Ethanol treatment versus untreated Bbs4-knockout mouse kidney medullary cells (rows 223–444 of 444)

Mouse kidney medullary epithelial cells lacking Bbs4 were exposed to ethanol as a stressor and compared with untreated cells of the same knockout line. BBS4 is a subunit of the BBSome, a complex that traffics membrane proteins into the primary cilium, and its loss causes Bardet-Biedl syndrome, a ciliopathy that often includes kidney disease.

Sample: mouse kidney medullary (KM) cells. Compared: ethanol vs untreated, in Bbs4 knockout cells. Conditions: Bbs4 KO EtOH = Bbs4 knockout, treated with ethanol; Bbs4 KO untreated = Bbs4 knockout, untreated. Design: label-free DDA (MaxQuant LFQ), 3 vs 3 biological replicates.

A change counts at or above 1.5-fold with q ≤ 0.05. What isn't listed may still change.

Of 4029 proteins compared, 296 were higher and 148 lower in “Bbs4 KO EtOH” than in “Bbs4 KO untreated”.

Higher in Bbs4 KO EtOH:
- Plin3, Perilipin-3 [Q9DBG5]: 2.5-fold, 3/3 agree, q=0.01
- Chuk, Inhibitor of nuclear factor kappa-B kinase subunit alpha [Q60680]: 2.5-fold, 3/3 agree, q=0.02
- Rin1, Ras and Rab interactor 1 [Q921Q7]: 2.5-fold, 3/3 agree, q=0.01
- Vps13c, Intermembrane lipid transfer protein VPS13C [Q8BX70]: 2.5-fold, 3/3 agree, q=0.04
- Gak, Cyclin-G-associated kinase [Q99KY4]: 2.5-fold, 3/3 agree, q=0.01
- Rab3gap1, Rab3 GTPase-activating protein catalytic subunit [Q80UJ7]: 2.5-fold, 3/3 agree, q=0.02
- Arfgef1, Brefeldin A-inhibited guanine nucleotide-exchange protein 1 [G3X9K3]: 2.4-fold, 3/3 agree, q=0.03
- Stard13, StAR-related lipid transfer protein 13 [Q923Q2]: 2.4-fold, 3/3 agree, q=0.03
- Psmd10, 26S proteasome non-ATPase regulatory subunit 10 [Q9Z2X2]: 2.4-fold, 3/3 agree, q=0.01
- Mthfd1, C-1-tetrahydrofolate synthase, cytoplasmic [Q922D8]: 2.4-fold, 3/3 agree, q=0.008
- Cc2d1a, Coiled-coil and C2 domain-containing protein 1A [Q8K1A6]: 2.4-fold, 3/3 agree, q=0.03
- Skic2, Superkiller complex protein 2 [Q6NZR5]: 2.4-fold, 3/3 agree, q=0.04
- Pea15, Astrocytic phosphoprotein PEA-15 [Q62048]: 2.4-fold, 3/3 agree, q=0.02
- Nub1, NEDD8 ultimate buster 1 [P54729]: 2.4-fold, 3/3 agree, q=0.03
- Il1rn, Interleukin-1 receptor antagonist protein [P25085]: 2.4-fold, 3/3 agree, q=0.04
- Hspbp1, Hsp70-binding protein 1 [Q99P31]: 2.4-fold, 3/3 agree, q=0.03
- Cryab, Alpha-crystallin B chain [P23927]: 2.3-fold, 3/3 agree, q=0.01
- Snf8, Vacuolar-sorting protein SNF8 [Q9CZ28]: 2.3-fold, 3/3 agree, q=0.04
- Elmo2, Engulfment and cell motility protein 2 [Q8BHL5]: 2.3-fold, 3/3 agree, q=0.03
- Nudcd2, NudC domain-containing protein 2 [Q9CQ48]: 2.3-fold, 3/3 agree, q=0.01
- Dhfr, Dihydrofolate reductase [P00375]: 2.3-fold, 3/3 agree, q=0.02
- Uba6, Ubiquitin-like modifier-activating enzyme 6 [Q8C7R4]: 2.3-fold, 3/3 agree, q=0.02
- Usp4, Ubiquitin carboxyl-terminal hydrolase 4 [P35123]: 2.2-fold, 3/3 agree, q=0.02
- Gclc, Glutamate--cysteine ligase catalytic subunit [P97494]: 2.2-fold, 3/3 agree, q=0.03
- Dohh, Deoxyhypusine hydroxylase [Q99LN9]: 2.2-fold, 3/3 agree, q=0.04
- Dpp3, Dipeptidyl peptidase 3 [Q99KK7]: 2.2-fold, 3/3 agree, q=0.009
- Ogfr, Opioid growth factor receptor [Q99PG2]: 2.2-fold, 3/3 agree, q=0.04
- Aak1, AP2-associated protein kinase 1 [Q3UHJ0]: 2.2-fold, 3/3 agree, q=0.05
- Amdhd2, N-acetylglucosamine-6-phosphate deacetylase [Q8JZV7]: 2.2-fold, 3/3 agree, q=0.05
- Phldb1, Pleckstrin homology-like domain family B member 1 [Q6PDH0]: 2.2-fold, 3/3 agree, q=0.04
- Tk1, Thymidine kinase, cytosolic [P04184]: 2.2-fold, 3/3 agree, q=0.02
- Ercc6l, DNA excision repair protein ERCC-6-like [Q8BHK9]: 2.2-fold, 3/3 agree, q=0.04
- Smad4, Mothers against decapentaplegic homolog 4 [P97471]: 2.2-fold, 3/3 agree, q=0.05
- Pbdc1, Protein PBDC1 [Q9D0B6]: 2.1-fold, 3/3 agree, q=0.03
- Dpysl3, Dihydropyrimidinase-related protein 3 [Q62188]: 2.1-fold, 3/3 agree, q=0.02
- Capns1, Calpain small subunit 1 [O88456]: 2.1-fold, 3/3 agree, q=0.03
- Pgls, 6-phosphogluconolactonase [Q9CQ60]: 2.1-fold, 3/3 agree, q=0.01
- Uprt, Uracil phosphoribosyltransferase homolog [B1AVZ0]: 2.1-fold, 3/3 agree, q=0.04
- Pelo, Protein pelota homolog [Q80X73]: 2.1-fold, 3/3 agree, q=0.03
- Pfkp, ATP-dependent 6-phosphofructokinase, platelet type [Q9WUA3]: 2.1-fold, 3/3 agree, q=0.05
- Tmsb4x, Thymosin beta-4 [P20065]: 2.1-fold, 3/3 agree, q=0.04
- Snap29, Synaptosomal-associated protein 29 [Q9ERB0]: 2.1-fold, 3/3 agree, q=0.03
- Acaca, Acetyl-CoA carboxylase 1 [Q5SWU9]: 2.1-fold, 3/3 agree, q=0.01
- Nfkb1, Nuclear factor NF-kappa-B p105 subunit [P25799]: 2.1-fold, 3/3 agree, q=0.02
- Cdc42bpg, Serine/threonine-protein kinase MRCK gamma [Q80UW5]: 2.1-fold, 3/3 agree, q=0.03
- Ptpa, Serine/threonine-protein phosphatase 2A activator [P58389]: 2.1-fold, 3/3 agree, q=0.05
- Irf3, Interferon regulatory factor 3 [P70671]: 2-fold, 3/3 agree, q=0.04
- Cnn3, Calponin-3 [Q9DAW9]: 2-fold, 3/3 agree, q=0.02
- Rnh1, Ribonuclease inhibitor [Q91VI7]: 2-fold, 3/3 agree, q=0.01
- Atxn10, Ataxin-10 [P28658]: 2-fold, 3/3 agree, q=0.02
- Nt5c, 5'(3')-deoxyribonucleotidase, cytosolic type [Q9JM14]: 2-fold, 3/3 agree, q=0.03
- Ivns1abp, Influenza virus NS1A-binding protein homolog [Q920Q8]: 2-fold, 3/3 agree, q=0.01
- Pip4k2c, Phosphatidylinositol 5-phosphate 4-kinase type-2 gamma [Q91XU3]: 2-fold, 3/3 agree, q=0.02
- Ube2c, Ubiquitin-conjugating enzyme E2 C [Q9D1C1]: 2-fold, 3/3 agree, q=0.03
- Dync1i2, Cytoplasmic dynein 1 intermediate chain 2 [O88487]: 2-fold, 3/3 agree, q=0.03
- Eml2, Echinoderm microtubule-associated protein-like 2 [Q7TNG5]: 2-fold, 3/3 agree, q=0.03
- Dync1li1, Cytoplasmic dynein 1 light intermediate chain 1 [Q8R1Q8]: 1.9-fold, 3/3 agree, q=0.03
- Exoc4, Exocyst complex component 4 [O35382]: 1.9-fold, 3/3 agree, q=0.05
- Usp9x, Ubiquitin carboxyl-terminal hydrolase 9X [P70398]: 1.9-fold, 3/3 agree, q=0.04
- Scyl2, SCY1-like protein 2 [Q8CFE4]: 1.9-fold, 3/3 agree, q=0.05
- Anxa3, Annexin A3 [O35639]: 1.9-fold, 3/3 agree, q=0.02
- Rela, Transcription factor p65 [Q04207]: 1.9-fold, 3/3 agree, q=0.04
- Vwa5a, von Willebrand factor A domain-containing protein 5A [Q99KC8]: 1.9-fold, 3/3 agree, q=0.03
- Nudcd3, NudC domain-containing protein 3 [Q8R1N4]: 1.9-fold, 3/3 agree, q=0.04
- Arfgap2, ADP-ribosylation factor GTPase-activating protein 2 [Q99K28]: 1.9-fold, 3/3 agree, q=0.03
- Map3k20, Mitogen-activated protein kinase kinase kinase 20 [Q9ESL4]: 1.9-fold, 3/3 agree, q=0.04
- Bcar1, Breast cancer anti-estrogen resistance protein 1 [Q61140]: 1.9-fold, 3/3 agree, q=0.05
- Dync1h1, Cytoplasmic dynein 1 heavy chain 1 [Q9JHU4]: 1.9-fold, 3/3 agree, q=0.01
- Tuba4a, Tubulin alpha-4A chain [P68368]: 1.9-fold, 3/3 agree, q=0.03
- Diaph1, Protein diaphanous homolog 1 [O08808]: 1.8-fold, 3/3 agree, q=0.05
- Ap3b1, AP-3 complex subunit beta-1 [Q9Z1T1]: 1.8-fold, 3/3 agree, q=0.04
- Umps, Uridine 5'-monophosphate synthase [P13439]: 1.8-fold, 3/3 agree, q=0.02
- Kif3b, Kinesin-like protein KIF3B [Q61771]: 1.8-fold, 3/3 agree, q=0.05
- Arhgap1, Rho GTPase-activating protein 1 [Q5FWK3]: 1.8-fold, 3/3 agree, q=0.05
- Exoc1, Exocyst complex component 1 [Q8R3S6]: 1.8-fold, 3/3 agree, q=0.05
- Asns, Asparagine synthetase [glutamine-hydrolyzing] [Q61024]: 1.8-fold, 3/3 agree, q=0.02
- Pafah1b3, Platelet-activating factor acetylhydrolase IB subunit alpha1 [Q61205]: 1.8-fold, 3/3 agree, q=0.04
- Mri1, Methylthioribose-1-phosphate isomerase [Q9CQT1]: 1.8-fold, 3/3 agree, q=0.04
- Gsto1, Glutathione S-transferase omega-1 [O09131]: 1.7-fold, 3/3 agree, q=0.01
- Nedd4, E3 ubiquitin-protein ligase NEDD4 [P46935]: 1.7-fold, 3/3 agree, q=0.05
- Hsph1, Heat shock protein 105 kDa [Q61699]: 1.7-fold, 3/3 agree, q=0.04
- Uap1l1, UDP-N-acetylhexosamine pyrophosphorylase-like protein 1 [Q3TW96]: 1.7-fold, 3/3 agree, q=0.05
- Tars1, Threonine--tRNA ligase 1, cytoplasmic [Q9D0R2]: 1.7-fold, 3/3 agree, q=0.04
- Fasn, Fatty acid synthase [P19096]: 1.6-fold, 3/3 agree, q=0.04
- Tuba1b, Tubulin alpha-1B chain [P05213]: 1.6-fold, 3/3 agree, q=0.04
- Mif, Macrophage migration inhibitory factor [P34884]: 1.6-fold, 3/3 agree, q=0.05
- Copa, Coatomer subunit alpha [Q8CIE6]: 1.6-fold, 3/3 agree, q=0.05

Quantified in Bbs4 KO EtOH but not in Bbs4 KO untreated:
- Rnf14, E3 ubiquitin-protein ligase RNF14 [Q9JI90]: 3/3 replicates
- Atp6ap2, Renin receptor [Q9CYN9]: 3/3 replicates
- Camk1, Calcium/calmodulin-dependent protein kinase type 1 [Q91YS8]: 3/3 replicates
- Ggps1, Geranylgeranyl pyrophosphate synthase [Q9WTN0]: 3/3 replicates
- Pik3r4, Phosphoinositide 3-kinase regulatory subunit 4 [Q8VD65]: 3/3 replicates
- Fbxo30, F-box only protein 30 [Q8BJL1]: 3/3 replicates
- Rbm33, RNA-binding protein 33 [Q9CXK9]: 3/3 replicates
- Mapk11, Mitogen-activated protein kinase 11 [Q9WUI1]: 3/3 replicates
- Cog2, Conserved oligomeric Golgi complex subunit 2 [Q921L5]: 3/3 replicates
- Prkx, cAMP-dependent protein kinase catalytic subunit PRKX [Q922R0]: 3/3 replicates
- Blvrb, Flavin reductase (NADPH) [Q923D2]: 3/3 replicates
- Dis3l2, DIS3-like exonuclease 2 [Q8CI75]: 3/3 replicates
- Hacd3, Very-long-chain (3R)-3-hydroxyacyl-CoA dehydratase 3 [Q8K2C9]: 3/3 replicates
- Fbxw9, F-box/WD repeat-containing protein 9 [F8VPX2]: 3/3 replicates
- Atg16l1, Autophagy-related protein 16-1 [Q8C0J2]: 3/3 replicates
- Chek1, Serine/threonine-protein kinase Chk1 [O35280]: 3/3 replicates
- Stat1, Signal transducer and activator of transcription 1 [P42225]: 3/3 replicates
- Snx7, Sorting nexin-7 [Q9CY18]: 3/3 replicates
- Ccdc88a, Girdin [Q5SNZ0]: 3/3 replicates
- Cdk17, Cyclin-dependent kinase 17 [Q8K0D0]: 3/3 replicates
- Ptk2b, Protein-tyrosine kinase 2-beta [Q9QVP9]: 3/3 replicates
- Iah1, Isoamyl acetate-hydrolyzing esterase 1 homolog [Q9DB29]: 3/3 replicates
- Adprs, ADP-ribosylhydrolase ARH3 [Q8CG72]: 3/3 replicates
- Srgap2, SLIT-ROBO Rho GTPase-activating protein 2 [Q91Z67]: 3/3 replicates
- Ankrd52, Serine/threonine-protein phosphatase 6 regulatory ankyrin repeat subunit C [Q8BTI7]: 3/3 replicates
- Ubr1, E3 ubiquitin-protein ligase UBR1 [O70481]: 3/3 replicates
- Ascc1, Activating signal cointegrator 1 complex subunit 1 [Q9D8Z1]: 3/3 replicates
- Sun1, SUN domain-containing protein 1 [Q9D666]: 3/3 replicates
- Gripap1, GRIP1-associated protein 1 [Q8VD04]: 3/3 replicates
- Dock11, Dedicator of cytokinesis protein 11 [A2AF47]: 3/3 replicates
- Degs1, Sphingolipid delta(4)-desaturase DES1 [O09005]: 3/3 replicates
- Pik3r2, Phosphatidylinositol 3-kinase regulatory subunit beta [O08908]: 3/3 replicates
- Limch1, LIM and calponin homology domains-containing protein 1 [Q3UH68]: 3/3 replicates
- Dusp14, Dual specificity protein phosphatase 14 [Q9JLY7]: 3/3 replicates
- Ifit2, Interferon-induced protein with tetratricopeptide repeats 2 [Q64112]: 3/3 replicates
- Mvk, Mevalonate kinase [Q9R008]: 3/3 replicates
- Fbxo21, F-box only protein 21 [Q8VDH1]: 3/3 replicates
- Smg7, Nonsense-mediated mRNA decay factor SMG7 [Q5RJH6]: 3/3 replicates
- Pstpip2, Proline-serine-threonine phosphatase-interacting protein 2 [Q99M15]: 3/3 replicates
- Ift74, Intraflagellar transport protein 74 homolog [Q8BKE9]: 3/3 replicates
- Wdr7, WD repeat-containing protein 7 [Q920I9]: 3/3 replicates
- Klc4, Kinesin light chain 4 [Q9DBS5]: 3/3 replicates
- Diaph2, Protein diaphanous homolog 2 [O70566]: 3/3 replicates
- E2f4, Transcription factor E2F4 [Q8R0K9]: 3/3 replicates
- Mtm1, Myotubularin [Q9Z2C5]: 3/3 replicates
- Dtd2, D-aminoacyl-tRNA deacylase 2 [Q8BHA3]: 3/3 replicates
- Gpsm1, G-protein-signaling modulator 1 [Q6IR34]: 3/3 replicates
- Chmp4c, Charged multivesicular body protein 4c [Q9D7F7]: 3/3 replicates
- Ncdn, Neurochondrin [Q9Z0E0]: 3/3 replicates
- Pnpla2, Patatin-like phospholipase domain-containing protein 2 [Q8BJ56]: 3/3 replicates
- Ppcs, Phosphopantothenate--cysteine ligase [Q8VDG5]: 3/3 replicates
- Mrgbp, MRG/MORF4L-binding protein [Q9DAT2]: 3/3 replicates
- Naa11, N-alpha-acetyltransferase 11 [Q3UX61]: 3/3 replicates
- Dnmbp, Dynamin-binding protein [Q6TXD4]: 3/3 replicates
- Psmf1, Proteasome inhibitor PI31 subunit [Q8BHL8]: 3/3 replicates
- Myd88, Myeloid differentiation primary response protein MyD88 [P22366]: 3/3 replicates
- Isoc1, Isochorismatase domain-containing protein 1 [Q91V64]: 3/3 replicates
- Fmn1, Formin 1 [E9Q7P6]: 3/3 replicates
- Nagk, N-acetyl-D-glucosamine kinase [Q9QZ08]: 3/3 replicates
- Otulin, Ubiquitin thioesterase otulin [Q3UCV8]: 3/3 replicates
- Lrsam1, E3 ubiquitin-protein ligase LRSAM1 [Q80ZI6]: 3/3 replicates
- Ndufb6, NADH dehydrogenase [ubiquinone] 1 beta subcomplex subunit 6 [Q3UIU2]: 3/3 replicates
- Fez2, Fasciculation and elongation protein zeta-2 [Q6TYB5]: 3/3 replicates
- Man2c1, Alpha-mannosidase 2C1 [Q91W89]: 3/3 replicates
- Zmiz1, Zinc finger MIZ domain-containing protein 1 [Q6P1E1]: 3/3 replicates
- Lrrk1, Leucine-rich repeat serine/threonine-protein kinase 1 [Q3UHC2]: 3/3 replicates
- Dusp12, Dual specificity protein phosphatase 12 [Q9D0T2]: 3/3 replicates
- Trip4, Activating signal cointegrator 1 [Q9QXN3]: 3/3 replicates
- Aida, Axin interactor, dorsalization-associated protein [Q8C4Q6]: 3/3 replicates
- Mettl2, tRNA N(3)-cytidine methyltransferase METTL2 [Q8BMK1]: 3/3 replicates
- Uck1, Uridine-cytidine kinase 1 [P52623]: 3/3 replicates
- Dip2a, Disco-interacting protein 2 homolog A [Q8BWT5]: 3/3 replicates
- Ift81, Intraflagellar transport protein 81 homolog [O35594]: 3/3 replicates
- Map7d1, MAP7 domain-containing protein 1 [A2AJI0]: 3/3 replicates
- Klhdc7a, Kelch domain-containing protein 7A [A2APT9]: 3/3 replicates
- Mgmt, Methylated-DNA--protein-cysteine methyltransferase [P26187]: 3/3 replicates
- Ift140, Intraflagellar transport protein 140 homolog [E9PY46]: 3/3 replicates
- Ano10, Anoctamin-10 [Q8BH79]: 3/3 replicates
- Arih2, E3 ubiquitin-protein ligase ARIH2 [Q9Z1K6]: 3/3 replicates
- Crcp, DNA-directed RNA polymerase III subunit RPC9 [O35427]: 3/3 replicates
- Trappc1, Trafficking protein particle complex subunit 1 [Q5NCF2]: 3/3 replicates
- Rab3ip, Rab-3A-interacting protein [Q68EF0]: 3/3 replicates
- Lcmt1, Leucine carboxyl methyltransferase 1 [A2RTH5]: 3/3 replicates
- Hmces, Abasic site processing protein HMCES [Q8R1M0]: 3/3 replicates
- Pick1, PRKCA-binding protein [Q62083]: 3/3 replicates
- Xiap, E3 ubiquitin-protein ligase XIAP [Q60989]: 3/3 replicates
- Eef1akmt1, EEF1A lysine methyltransferase 1 [Q9CY45]: 3/3 replicates
- Ap3m2, AP-3 complex subunit mu-2 [Q8R2R9]: 3/3 replicates
- Rin2, Ras and Rab interactor 2 [Q9D684]: 3/3 replicates
- Tmem102, Transmembrane protein 102 [Q3UPR7]: 3/3 replicates
- Spast, Spastin [Q9QYY8]: 3/3 replicates
- Cluap1, Clusterin-associated protein 1 [Q8R3P7]: 3/3 replicates
- Fntb, Protein farnesyltransferase subunit beta [D3YWJ4]: 3/3 replicates
- Irgq, Immunity-related GTPase family Q protein [Q8VIM9]: 3/3 replicates
- Spdl1, Protein Spindly [Q923A2]: 3/3 replicates
- Grb10, Growth factor receptor-bound protein 10 [Q60760]: 3/3 replicates
- Cnot6, CCR4-NOT transcription complex subunit 6 [Q8K3P5]: 3/3 replicates

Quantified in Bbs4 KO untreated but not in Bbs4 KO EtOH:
- Coq5, 2-methoxy-6-polyprenyl-1,4-benzoquinol methylase, mitochondrial [Q9CXI0]: 3/3 replicates
- Traf4, TNF receptor-associated factor 4 [Q61382]: 3/3 replicates
- Dyrk1a, Dual specificity tyrosine-phosphorylation-regulated kinase 1A [Q61214]: 3/3 replicates
- Sdcbp, Syntenin-1 [O08992]: 3/3 replicates
- Rbm28, RNA-binding protein 28 [Q8CGC6]: 3/3 replicates
- Ndufaf3, NADH dehydrogenase [ubiquinone] 1 alpha subcomplex assembly factor 3 [Q9JKL4]: 3/3 replicates
- Kdm6a, Lysine-specific demethylase 6A [O70546]: 3/3 replicates
- Odr4, Protein odr-4 homolog [Q4PJX1]: 3/3 replicates
- Kif22, Kinesin-like protein KIF22 [Q3V300]: 3/3 replicates
- Mtres1, Mitochondrial transcription rescue factor 1 [Q9CQF4]: 3/3 replicates
- Glipr2, Golgi-associated plant pathogenesis-related protein 1 [Q9CYL5]: 3/3 replicates
- Nsmce3, Non-structural maintenance of chromosomes element 3 homolog [Q9CPR8]: 3/3 replicates
- Slc35e1, Solute carrier family 35 member E1 [Q8CD26]: 3/3 replicates
- Meaf6, Chromatin modification-related protein MEAF6 [Q2VPQ9]: 3/3 replicates
- Atg3, Ubiquitin-like-conjugating enzyme ATG3 [Q9CPX6]: 3/3 replicates
- Plscr2, Phospholipid scramblase 2 [Q9DCW2]: 3/3 replicates
- Plat, Tissue-type plasminogen activator [P11214]: 3/3 replicates
- Nop9, Nucleolar protein 9 [Q8BMC4]: 3/3 replicates
- Fsaf1, 40S small subunit processome assembly factor 1 [Q8CIL4]: 3/3 replicates
- Ttc13, Tetratricopeptide repeat domain 13 [Q3UMK4]: 3/3 replicates
- Cdyl, Chromodomain Y-like protein [Q9WTK2]: 3/3 replicates
- Pcdh1, Protocadherin 1 [Q8CFX3]: 3/3 replicates
- Taf5l, TAF5-like RNA polymerase II p300/CBP-associated factor-associated factor 65 kDa subunit 5L [Q91WQ5]: 3/3 replicates
- Dpm3, Dolichol-phosphate mannosyltransferase subunit 3 [Q9D1Q4]: 3/3 replicates
- Brd8, Bromodomain-containing protein 8 [Q8R3B7]: 3/3 replicates
- Uxs1, UDP-glucuronic acid decarboxylase 1 [Q91XL3]: 3/3 replicates
- Ints11, Integrator complex subunit 11 [Q9CWS4]: 3/3 replicates
- Antxr2, Anthrax toxin receptor 2 [Q6DFX2]: 3/3 replicates
- Med16, Mediator of RNA polymerase II transcription subunit 16 [Q6PGF3]: 3/3 replicates
- Srbd1, S1 RNA-binding domain-containing protein 1 [Q497V5]: 3/3 replicates
- Kifc5b, Kinesin-like protein [E9PUA5]: 3/3 replicates
- Polr3c, DNA-directed RNA polymerase III subunit RPC3 [Q9D483]: 3/3 replicates
- Ep400, E1A-binding protein p400 [Q8CHI8]: 3/3 replicates
- Mib1, E3 ubiquitin-protein ligase MIB1 [Q80SY4]: 3/3 replicates
- Trappc2b, Trafficking protein particle complex 2B [Q8R3W2]: 3/3 replicates
- Rnf121, E3 ubiquitin ligase Rnf121 [Q8R1Z9]: 3/3 replicates
- Kansl3, KAT8 regulatory NSL complex subunit 3 [A2RSY1]: 3/3 replicates
- Tdg, G/T mismatch-specific thymine DNA glycosylase [P56581]: 3/3 replicates